**A0A0D3ANS1 (Lipase_GDSL domain-containing protein) in Brassica oleracea**

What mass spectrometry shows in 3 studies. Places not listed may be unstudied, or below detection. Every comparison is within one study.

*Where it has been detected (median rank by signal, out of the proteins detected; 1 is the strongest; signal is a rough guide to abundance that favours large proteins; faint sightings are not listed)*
leaf	no. 610 of 5200 (1 study)

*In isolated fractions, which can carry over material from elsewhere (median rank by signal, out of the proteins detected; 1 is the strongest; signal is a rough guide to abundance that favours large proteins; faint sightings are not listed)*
apoplast, extracellular vesicles	no. 47 of 890 (1 study)
oral secretion, regurgitant (Pieris brassicae with Brassica oleracea)	no. 140 of 480 (1 study)